## CPSF6 knockdown versus non-silencing control in human U-2 OS cells at 37 °C (rows 1–245 of 491)

CPSF6 is the 68 kDa subunit of cleavage factor Im, which favours distal polyadenylation sites; depleting it shifts many transcripts towards shorter 3′ UTRs. U-2 OS osteosarcoma cells were transduced in bulk with a lentiviral shRNA against CPSF6 or a non-silencing shRNA. After transfer they were grown at 37 °C for four days and analysed as whole-cell lysates.

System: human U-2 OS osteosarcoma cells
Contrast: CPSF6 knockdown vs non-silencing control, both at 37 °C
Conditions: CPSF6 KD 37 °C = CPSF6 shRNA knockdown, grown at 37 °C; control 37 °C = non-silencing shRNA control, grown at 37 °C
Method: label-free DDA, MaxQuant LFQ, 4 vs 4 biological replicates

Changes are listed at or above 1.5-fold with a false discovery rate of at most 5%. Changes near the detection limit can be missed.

Of 4370 proteins compared, 210 were higher and 281 lower in “CPSF6 KD 37 °C” than in “control 37 °C”.

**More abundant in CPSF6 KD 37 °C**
GPT2 – Alanine aminotransferase 2 [Q8TD30]: 4.7×, 4/4 agree
ADAM10 – Disintegrin and metalloproteinase domain-containing protein 10 [O14672]: 4.4×, 4/4 agree
ABCB1 – ATP-dependent translocase ABCB1 [P08183]: 4.3×, 4/4 agree
GALNT14 – Polypeptide N-acetylgalactosaminyltransferase 14 [Q96FL9]: 4×, 4/4 agree
SOD2 – Superoxide dismutase [Mn], mitochondrial [P04179]: 3.9×, 4/4 agree
SERPINE1 – Plasminogen activator inhibitor 1 [P05121]: 3.7×, 4/4 agree
CA2 – Carbonic anhydrase 2 [P00918]: 3.4×, 4/4 agree
GOSR2 – Golgi SNAP receptor complex member 2 [O14653]: 3.4×, 4/4 agree
TMEM245 – Transmembrane protein 245 [Q9H330]: 3×, 4/4 agree
HSPA13 – Heat shock 70 kDa protein 13 [P48723]: 2.9×, 4/4 agree
PURB – Transcriptional regulator protein Pur-beta [Q96QR8]: 2.9×, 4/4 agree
ASNS – Asparagine synthetase [glutamine-hydrolyzing] [P08243]: 2.8×, 4/4 agree
BST2 – Bone marrow stromal antigen 2 [Q10589]: 2.7×, 4/4 agree
KIF21A – Kinesin-like protein KIF21A [Q7Z4S6]: 2.6×, 4/4 agree
BLTP3A – Bridge-like lipid transfer protein family member 3A [Q6BDS2]: 2.6×, 4/4 agree
ARG2 – Arginase-2, mitochondrial [P78540]: 2.6×, 4/4 agree
USP32 – Ubiquitin carboxyl-terminal hydrolase 32 [Q8NFA0]: 2.5×, 4/4 agree
P4HA1 – Prolyl 4-hydroxylase subunit alpha-1 [P13674]: 2.5×, 4/4 agree
HADH – Hydroxyacyl-coenzyme A dehydrogenase, mitochondrial [Q16836]: 2.5×, 4/4 agree
RRM2B – Ribonucleoside-diphosphate reductase subunit M2 B [Q7LG56]: 2.4×, 4/4 agree
GBP2 – Guanylate-binding protein 2 [P32456]: 2.4×, 4/4 agree
PDCD4 – Programmed cell death protein 4 [Q53EL6]: 2.4×, 4/4 agree
PTGFRN – Prostaglandin F2 receptor negative regulator [Q9P2B2]: 2.3×, 4/4 agree
PODXL – Podocalyxin [O00592]: 2.3×, 4/4 agree
PPA2 – Inorganic pyrophosphatase 2, mitochondrial [Q9H2U2]: 2.3×, 4/4 agree
SLC38A2 – Sodium-coupled neutral amino acid symporter 2 [Q96QD8]: 2.3×, 4/4 agree
GHITM – Growth hormone-inducible transmembrane protein [Q9H3K2]: 2.2×, 4/4 agree
LNPEP – Leucyl-cystinyl aminopeptidase [Q9UIQ6]: 2.2×, 4/4 agree
SLC1A4 – Neutral amino acid transporter A [P43007]: 2.2×, 4/4 agree
SIL1 – Nucleotide exchange factor SIL1 [Q9H173]: 2.2×, 4/4 agree
RBBP6 – E3 ubiquitin-protein ligase RBBP6 [Q7Z6E9]: 2.2×, 4/4 agree
SETD7 – Histone-lysine N-methyltransferase SETD7 [Q8WTS6]: 2.2×, 4/4 agree
RASA2 – Ras GTPase-activating protein 2 [Q15283]: 2.2×, 4/4 agree
RRAS2 – Ras-related protein R-Ras2 [P62070]: 2.2×, 4/4 agree
HACL1 – 2-hydroxyacyl-CoA lyase 1 [Q9UJ83]: 2.2×, 4/4 agree
DBT – Lipoamide acyltransferase component of branched-chain alpha-keto acid dehydrogenase complex, mitochondrial [P11182]: 2.2×, 4/4 agree
GRPEL1 – GrpE protein homolog 1, mitochondrial [Q9HAV7]: 2.1×, 4/4 agree
PRKACB – cAMP-dependent protein kinase catalytic subunit beta [P22694]: 2.1×, 4/4 agree
POMP – Proteasome maturation protein [Q9Y244]: 2.1×, 4/4 agree
CCDC134 – Coiled-coil domain-containing protein 134 [Q9H6E4]: 2.1×, 4/4 agree
GAN – Gigaxonin [Q9H2C0]: 2.1×, 4/4 agree
LPIN1 – Phosphatidate phosphatase LPIN1 [Q14693]: 2.1×, 4/4 agree
SORBS1 – Sorbin and SH3 domain-containing protein 1 [Q9BX66]: 2×, 4/4 agree
DERL1 – Derlin-1 [Q9BUN8]: 2×, 4/4 agree
STXBP1 – Syntaxin-binding protein 1 [P61764]: 2×, 4/4 agree
LYRM7 – Complex III assembly factor LYRM7 [Q5U5X0]: 2×, 4/4 agree
ALDH5A1 – Succinate-semialdehyde dehydrogenase, mitochondrial [P51649]: 2×, 4/4 agree
EOGT – EGF domain-specific O-linked N-acetylglucosamine transferase [Q5NDL2]: 2×, 4/4 agree
MYEF2 – Myelin expression factor 2 [Q9P2K5]: 2×, 4/4 agree
ALG9 – Alpha-1,2-mannosyltransferase ALG9 [Q9H6U8]: 2×, 4/4 agree
SFXN1 – Sideroflexin-1 [Q9H9B4]: 2×, 4/4 agree
CD46 – Membrane cofactor protein [P15529]: 2×, 3/3 agree
GLS – Glutaminase kidney isoform, mitochondrial [O94925]: 2×, 4/4 agree
STOM – Stomatin [P27105]: 2×, 4/4 agree
OXCT1 – Succinyl-CoA:3-ketoacid coenzyme A transferase 1, mitochondrial [P55809]: 2×, 4/4 agree
CTH – Cystathionine gamma-lyase [P32929]: 2×, 4/4 agree
CEP41 – Centrosomal protein of 41 kDa [Q9BYV8]: 2×, 4/4 agree
NT5C2 – Cytosolic purine 5'-nucleotidase [P49902]: 2×, 4/4 agree
BCL2L1 – Bcl-2-like protein 1 [Q07817]: 2×, 4/4 agree
DYNC1LI2 – Cytoplasmic dynein 1 light intermediate chain 2 [O43237]: 2×, 4/4 agree
ERO1A – ERO1-like protein alpha [Q96HE7]: 1.9×, 4/4 agree
MTMR12 – Myotubularin-related protein 12 [Q9C0I1]: 1.9×, 4/4 agree
EIF4EBP1 – Eukaryotic translation initiation factor 4E-binding protein 1 [Q13541]: 1.9×, 3/3 agree
GALNT16 – Polypeptide N-acetylgalactosaminyltransferase 16 [Q8N428]: 1.9×, 4/4 agree
TMBIM6 – Bax inhibitor 1 [P55061]: 1.9×, 4/4 agree
MAN2A1 – Alpha-mannosidase 2 [Q16706]: 1.9×, 4/4 agree
TCP11L1 – T-complex protein 11-like protein 1 [Q9NUJ3]: 1.9×, 4/4 agree
GOLM1 – Golgi membrane protein 1 [Q8NBJ4]: 1.9×, 4/4 agree
ALDOC – Fructose-bisphosphate aldolase C [P09972]: 1.9×, 4/4 agree
SUN2 – SUN domain-containing protein 2 [Q9UH99]: 1.9×, 4/4 agree
RAD1 – Cell cycle checkpoint protein RAD1 [O60671]: 1.9×, 3/3 agree
GARS1 – Glycine--tRNA ligase [P41250]: 1.8×, 4/4 agree
HPSE – Heparanase [Q9Y251]: 1.8×, 3/3 agree
UFM1 – Ubiquitin-fold modifier 1 [P61960]: 1.8×, 4/4 agree
FAM3C – Protein FAM3C [Q92520]: 1.8×, 4/4 agree
PCK2 – Phosphoenolpyruvate carboxykinase [GTP], mitochondrial [Q16822]: 1.8×, 4/4 agree
QSOX2 – Sulfhydryl oxidase 2 [Q6ZRP7]: 1.8×, 4/4 agree
GOLT1B – Vesicle transport protein GOT1B [Q9Y3E0]: 1.8×, 4/4 agree
HK2 – Hexokinase-2 [P52789]: 1.8×, 4/4 agree
NT5DC2 – 5'-nucleotidase domain-containing protein 2 [Q9H857]: 1.8×, 4/4 agree
YARS1 – Tyrosine--tRNA ligase, cytoplasmic [P54577]: 1.8×, 4/4 agree
FKBP14 – Peptidyl-prolyl cis-trans isomerase FKBP14 [Q9NWM8]: 1.8×, 4/4 agree
PSPH – Phosphoserine phosphatase [P78330]: 1.8×, 4/4 agree
ALDH1L2 – Mitochondrial 10-formyltetrahydrofolate dehydrogenase [Q3SY69]: 1.8×, 4/4 agree
SIRT5 – NAD-dependent protein deacylase sirtuin-5, mitochondrial [Q9NXA8]: 1.8×, 4/4 agree
ERLEC1 – Endoplasmic reticulum lectin 1 [Q96DZ1]: 1.8×, 4/4 agree
PRKAB2 – 5'-AMP-activated protein kinase subunit beta-2 [O43741]: 1.8×, 4/4 agree
YIPF6 – Protein YIPF6 [Q96EC8]: 1.8×, 4/4 agree
GOLIM4 – Golgi integral membrane protein 4 [O00461]: 1.8×, 4/4 agree
CLGN – Calmegin [O14967]: 1.8×, 4/4 agree
KYNU – Kynureninase [Q16719]: 1.8×, 4/4 agree
POLRMT – DNA-directed RNA polymerase, mitochondrial [O00411]: 1.8×, 4/4 agree
CGREF1 – Cell growth regulator with EF hand domain protein 1 [Q99674]: 1.8×, 4/4 agree
LGALSL – Galectin-related protein [Q3ZCW2]: 1.8×, 4/4 agree
ME2 – NAD-dependent malic enzyme, mitochondrial [P23368]: 1.7×, 4/4 agree
ECM1 – Extracellular matrix protein 1 [Q16610]: 1.7×, 4/4 agree
TMED3 – Transmembrane emp24 domain-containing protein 3 [Q9Y3Q3]: 1.7×, 4/4 agree
FXR1 – RNA-binding protein FXR1 [P51114]: 1.7×, 4/4 agree
NAPG – Gamma-soluble NSF attachment protein [Q99747]: 1.7×, 4/4 agree
OCLN – Occludin [Q16625]: 1.7×, 4/4 agree

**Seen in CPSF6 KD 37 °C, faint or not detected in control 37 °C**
LCP1 – Plastin-2 [P13796]: 4/4 replicates
TIAM1 – Rho guanine nucleotide exchange factor TIAM1 [Q13009]: 4/4 replicates
INHBA – Inhibin beta A chain [P08476]: 4/4 replicates
FAM169A – Soluble lamin-associated protein of 75 kDa [Q9Y6X4]: 4/4 replicates
GDF15 – Growth/differentiation factor 15 [Q99988]: 4/4 replicates
SLC33A1 – Acetyl-coenzyme A transporter 1 [O00400]: 4/4 replicates
EDEM1 – ER degradation-enhancing alpha-mannosidase-like protein 1 [Q92611]: 4/4 replicates
FAM107B – Protein FAM107B [Q9H098]: 4/4 replicates
ARFGEF3 – Brefeldin A-inhibited guanine nucleotide-exchange protein 3 [Q5TH69]: 4/4 replicates
ZNRD2 – Protein ZNRD2 [O60232]: 4/4 replicates
MOSPD2 – Motile sperm domain-containing protein 2 [Q8NHP6]: 4/4 replicates
STXBP5 – Syntaxin-binding protein 5 [Q5T5C0]: 4/4 replicates
RANBP10 – Ran-binding protein 10 [Q6VN20]: 4/4 replicates
CTNNAL1 – Alpha-catulin [Q9UBT7]: 4/4 replicates
FRA10AC1 – Protein FRA10AC1 [Q70Z53]: 4/4 replicates
PLEKHA1 – Pleckstrin homology domain-containing family A member 1 [Q9HB21]: 4/4 replicates
REXO4 – RNA exonuclease 4 [Q9GZR2]: 4/4 replicates
POLR3D – DNA-directed RNA polymerase III subunit RPC4 [P05423]: 4/4 replicates

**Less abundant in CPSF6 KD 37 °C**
CPSF6 – Cleavage and polyadenylation specificity factor subunit 6 [Q16630]: 28×, 4/4 agree
S100A2 – Protein S100-A2 [P29034]: 13×, 4/4 agree
ARMT1 – Damage-control phosphatase ARMT1 [Q9H993]: 8.1×, 4/4 agree
PFN2 – Profilin-2 [P35080]: 5.9×, 4/4 agree
FN1 – Fibronectin [P02751]: 5.3×, 4/4 agree
PSPC1 – Paraspeckle component 1 [Q8WXF1]: 5×, 4/4 agree
HAPLN1 – Hyaluronan and proteoglycan link protein 1 [P10915]: 4.8×, 4/4 agree
SRP9 – Signal recognition particle 9 kDa protein [P49458]: 3.9×, 3/3 agree
HSPG2 – Basement membrane-specific heparan sulfate proteoglycan core protein [P98160]: 3.5×, 4/4 agree
CNPY4 – Protein canopy homolog 4 [Q8N129]: 3.5×, 3/3 agree
ATP2B1 – Plasma membrane calcium-transporting ATPase 1 [P20020]: 3.4×, 4/4 agree
PALLD – Palladin [Q8WX93]: 3.4×, 4/4 agree
NAGLU – Alpha-N-acetylglucosaminidase [P54802]: 3.4×, 4/4 agree
FNBP1L – Formin-binding protein 1-like [Q5T0N5]: 3.3×, 2/2 agree
PTGIS – Prostacyclin synthase [Q16647]: 3.3×, 3/3 agree
ZNF185 – Zinc finger protein 185 [O15231]: 3.2×, 4/4 agree
EPHX1 – Epoxide hydrolase 1 [P07099]: 3×, 4/4 agree
STT3B – Dolichyl-diphosphooligosaccharide--protein glycosyltransferase subunit STT3B [Q8TCJ2]: 2.9×, 4/4 agree
CAVIN2 – Caveolae-associated protein 2 [O95810]: 2.9×, 3/3 agree
SRP14 – Signal recognition particle 14 kDa protein [P37108]: 2.9×, 4/4 agree
HSDL1 – Inactive hydroxysteroid dehydrogenase-like protein 1 [Q3SXM5]: 2.8×, 4/4 agree
UGP2 – UTP--glucose-1-phosphate uridylyltransferase [Q16851]: 2.7×, 4/4 agree
FUCA2 – Plasma alpha-L-fucosidase [Q9BTY2]: 2.7×, 4/4 agree
TGM2 – Protein-glutamine gamma-glutamyltransferase 2 [P21980]: 2.7×, 4/4 agree
FAM114A1 – Protein NOXP20 [Q8IWE2]: 2.6×, 4/4 agree
PML – Protein PML [P29590]: 2.6×, 4/4 agree
PXDN – Peroxidasin homolog [Q92626]: 2.5×, 4/4 agree
MOXD1 – DBH-like monooxygenase protein 1 [Q6UVY6]: 2.5×, 4/4 agree
NUDT21 – Cleavage and polyadenylation specificity factor subunit 5 [O43809]: 2.4×, 4/4 agree
MAGT1 – Dolichyl-diphosphooligosaccharide--protein glycosyltransferase subunit MAGT1 [Q9H0U3]: 2.4×, 3/3 agree
ZC3HAV1L – Zinc finger CCCH-type antiviral protein 1-like [Q96H79]: 2.4×, 2/2 agree
CDK6 – Cyclin-dependent kinase 6 [Q00534]: 2.4×, 4/4 agree
TCF25 – Ribosome quality control complex subunit TCF25 [Q9BQ70]: 2.4×, 4/4 agree
STEAP3 – Metalloreductase STEAP3 [Q658P3]: 2.4×, 4/4 agree
SLC12A7 – Solute carrier family 12 member 7 [Q9Y666]: 2.4×, 4/4 agree
MYOF – Myoferlin [Q9NZM1]: 2.3×, 3/3 agree
PTAR1 – Protein prenyltransferase alpha subunit repeat-containing protein 1 [Q7Z6K3]: 2.3×, 3/3 agree
ANKFY1 – Rabankyrin-5 [Q9P2R3]: 2.3×, 2/2 agree
KCTD12 – BTB/POZ domain-containing protein KCTD12 [Q96CX2]: 2.3×, 4/4 agree
ABRACL – Costars family protein ABRACL [Q9P1F3]: 2.3×, 2/2 agree
AACS – Acetoacetyl-CoA synthetase [Q86V21]: 2.3×, 4/4 agree
SLC25A13 – Electrogenic aspartate/glutamate antiporter SLC25A13, mitochondrial [Q9UJS0]: 2.3×, 4/4 agree
NTM – Neurotrimin [Q9P121]: 2.3×, 4/4 agree
NIPSNAP3A – Protein NipSnap homolog 3A [Q9UFN0]: 2.2×, 4/4 agree
ASAH1 – Acid ceramidase [Q13510]: 2.2×, 4/4 agree
SMOC1 – SPARC-related modular calcium-binding protein 1 [Q9H4F8]: 2.2×, 4/4 agree
MCAM – Cell surface glycoprotein MUC18 [P43121]: 2.2×, 4/4 agree
S100A6 – Protein S100-A6 [P06703]: 2.1×, 4/4 agree
UFC1 – Ubiquitin-fold modifier-conjugating enzyme 1 [Q9Y3C8]: 2.1×, 2/2 agree
PLA2G15 – Lysosomal phospholipase A and acyltransferase [Q8NCC3]: 2.1×, 4/4 agree
PMM1 – Phosphomannomutase 1 [Q92871]: 2.1×, 4/4 agree
MYL9 – Myosin regulatory light polypeptide 9 [P24844]: 2.1×, 4/4 agree
GPC1 – Glypican-1 [P35052]: 2.1×, 4/4 agree
LARP4 – La-related protein 4 [Q71RC2]: 2×, 4/4 agree
ACAT2 – Acetyl-CoA acetyltransferase, cytosolic [Q9BWD1]: 2×, 4/4 agree
MAN2B1 – Lysosomal alpha-mannosidase [O00754]: 2×, 4/4 agree
TPP1 – Tripeptidyl-peptidase 1 [O14773]: 2×, 4/4 agree
UBE2H – Ubiquitin-conjugating enzyme E2 H [P62256]: 2×, 3/3 agree
CAT – Catalase [P04040]: 2×, 4/4 agree
LIG1 – DNA ligase 1 [P18858]: 2×, 4/4 agree
CREG1 – Protein CREG1 [O75629]: 2×, 4/4 agree
SLC27A1 – Long-chain fatty acid transport protein 1 [Q6PCB7]: 2×, 4/4 agree
EDIL3 – EGF-like repeat and discoidin I-like domain-containing protein 3 [O43854]: 2×, 4/4 agree
GSTT1 – Glutathione S-transferase theta-1 [P30711]: 2×, 4/4 agree
CNN2 – Calponin-2 [Q99439]: 2×, 4/4 agree
MAGEA10 – Melanoma-associated antigen 10 [P43363]: 2×, 4/4 agree
PYGL – Glycogen phosphorylase, liver form [P06737]: 2×, 4/4 agree
COL4A2 – Collagen alpha-2(IV) chain [P08572]: 2×, 4/4 agree
TAX1BP3 – Tax1-binding protein 3 [O14907]: 2×, 4/4 agree
DNAJC13 – DnaJ homolog subfamily C member 13 [O75165]: 1.9×, 4/4 agree
OTUD6B – Deubiquitinase OTUD6B [Q8N6M0]: 1.9×, 4/4 agree
TMEM263 – Transmembrane protein 263 [Q8WUH6]: 1.9×, 4/4 agree
L1CAM – Neural cell adhesion molecule L1 [P32004]: 1.9×, 4/4 agree
COMTD1 – Catechol O-methyltransferase domain-containing protein 1 [Q86VU5]: 1.9×, 3/3 agree
PEX11B – Peroxisomal membrane protein 11B [O96011]: 1.9×, 4/4 agree
NUCB1 – Nucleobindin-1 [Q02818]: 1.9×, 4/4 agree
PEBP1 – Phosphatidylethanolamine-binding protein 1 [P30086]: 1.9×, 4/4 agree
CTSA – Lysosomal protective protein [P10619]: 1.9×, 4/4 agree
STK38 – Serine/threonine-protein kinase 38 [Q15208]: 1.9×, 4/4 agree
ECHDC1 – Ethylmalonyl-CoA decarboxylase [Q9NTX5]: 1.9×, 4/4 agree
CORO1B – Coronin-1B [Q9BR76]: 1.9×, 4/4 agree
NT5C – 5'(3')-deoxyribonucleotidase, cytosolic type [Q8TCD5]: 1.9×, 4/4 agree
DDAH2 – Putative hydrolase DDAH2 [O95865]: 1.9×, 4/4 agree
CTSC – Dipeptidyl peptidase 1 [P53634]: 1.9×, 4/4 agree
DTX3L – E3 ubiquitin-protein ligase DTX3L [Q8TDB6]: 1.9×, 4/4 agree
FKBP9 – Peptidyl-prolyl cis-trans isomerase FKBP9 [O95302]: 1.9×, 4/4 agree
TUBB3 – Tubulin beta-3 chain [Q13509]: 1.9×, 4/4 agree
KNTC1 – Kinetochore-associated protein 1 [P50748]: 1.8×, 4/4 agree
ADD3 – Gamma-adducin [Q9UEY8]: 1.8×, 4/4 agree
AGL – Glycogen debranching enzyme [P35573]: 1.8×, 4/4 agree
RBM3 – RNA-binding protein 3 [P98179]: 1.8×, 4/4 agree
CGGBP1 – CGG triplet repeat-binding protein 1 [Q9UFW8]: 1.8×, 4/4 agree
PRP4K – Serine/threonine-protein kinase PRP4 homolog [Q13523]: 1.8×, 4/4 agree
HEXA – Beta-hexosaminidase subunit alpha [P06865]: 1.8×, 4/4 agree
CALD1 – Caldesmon [Q05682]: 1.8×, 4/4 agree
DDX43 – Probable ATP-dependent RNA helicase DDX43 [Q9NXZ2]: 1.8×, 4/4 agree
SVIL – Supervillin [O95425]: 1.8×, 4/4 agree
BCAM – Basal cell adhesion molecule [P50895]: 1.8×, 4/4 agree
RBP1 – Retinol-binding protein 1 [P09455]: 1.8×, 4/4 agree
CAV1 – Caveolin-1 [Q03135]: 1.8×, 4/4 agree
ZC2HC1A – Zinc finger C2HC domain-containing protein 1A [Q96GY0]: 1.8×, 4/4 agree

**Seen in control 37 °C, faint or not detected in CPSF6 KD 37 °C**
DYSF – Dysferlin [O75923]: 4/4 replicates
HNRNPLL – Heterogeneous nuclear ribonucleoprotein L-like [Q8WVV9]: 4/4 replicates
ARHGAP29 – Rho GTPase-activating protein 29 [Q52LW3]: 4/4 replicates
AGA – N(4)-(beta-N-acetylglucosaminyl)-L-asparaginase [P20933]: 4/4 replicates
BCAP29 – B-cell receptor-associated protein 29 [Q9UHQ4]: 4/4 replicates
RABGGTB – Geranylgeranyl transferase type-2 subunit beta [P53611]: 4/4 replicates
ARHGAP28 – Rho GTPase-activating protein 28 [Q9P2N2]: 4/4 replicates
F13A1 – Coagulation factor XIII A chain [P00488]: 4/4 replicates
EHHADH – Peroxisomal bifunctional enzyme [Q08426]: 4/4 replicates
ARMH3 – Armadillo-like helical domain-containing protein 3 [Q5T2E6]: 4/4 replicates
PTBP2 – Polypyrimidine tract-binding protein 2 [Q9UKA9]: 4/4 replicates
CHTF18 – Chromosome transmission fidelity protein 18 homolog [Q8WVB6]: 4/4 replicates
IQGAP3 – Ras GTPase-activating-like protein IQGAP3 [Q86VI3]: 4/4 replicates
APPL2 – DCC-interacting protein 13-beta [Q8NEU8]: 4/4 replicates
ROR1 – Inactive tyrosine-protein kinase transmembrane receptor ROR1 [Q01973]: 4/4 replicates
PKP2 – Plakophilin-2 [Q99959]: 4/4 replicates
SSC4D – Scavenger receptor cysteine-rich domain-containing group B protein [Q8WTU2]: 4/4 replicates
CPS1 – Carbamoyl-phosphate synthase [ammonia], mitochondrial [P31327]: 4/4 replicates
FAM120B – Constitutive coactivator of peroxisome proliferator-activated receptor gamma [Q96EK7]: 4/4 replicates
RAB43 – Ras-related protein Rab-43 [Q86YS6]: 4/4 replicates
DOCK6 – Dedicator of cytokinesis protein 6 [Q96HP0]: 4/4 replicates
SLC12A9 – Solute carrier family 12 member 9 [Q9BXP2]: 4/4 replicates
SMPD1 – Sphingomyelin phosphodiesterase [P17405]: 4/4 replicates
PARP10 – Protein mono-ADP-ribosyltransferase PARP10 [Q53GL7]: 4/4 replicates
PVALB – Parvalbumin alpha [P20472]: 4/4 replicates
UBXN2B – UBX domain-containing protein 2B [Q14CS0]: 4/4 replicates

CPSF6 is among the most strongly reduced proteins, confirming efficient knockdown. Several targets of the amino-acid stress response (GPT2, ASNS, SLC38A2, SLC1A4) are higher after knockdown, while the paraspeckle protein PSPC1, a CPSF6 partner, and extracellular matrix proteins such as fibronectin and HSPG2 are lower. A single shRNA was used, so some changes could be off-target effects.